== mpt63 (Immunogenic protein MPT63) in Mycobacterium tuberculosis ==

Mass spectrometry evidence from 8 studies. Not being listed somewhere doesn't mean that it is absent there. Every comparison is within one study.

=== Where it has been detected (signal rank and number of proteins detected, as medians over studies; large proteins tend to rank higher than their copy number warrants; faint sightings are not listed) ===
• cultured cells [#390 of 2500 (7 studies, 25 to 1700)]

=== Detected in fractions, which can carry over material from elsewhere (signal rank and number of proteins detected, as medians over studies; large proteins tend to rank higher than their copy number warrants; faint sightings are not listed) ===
• cultured cells, culture medium [#8 of 730 (1 study)]

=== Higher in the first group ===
• culture filtrate of Mycobacterium tuberculosis clinical isolate S169 cultures; acid stress pH 4.5 vs pH 6.5: 2.3-fold (n=3)

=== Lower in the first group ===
• Mycobacterium tuberculosis H37Ra cells grown in 7H9 medium with OADC; corramycin (0.125x MIC, 5 d) vs DMSO: 1.8-fold (n=4)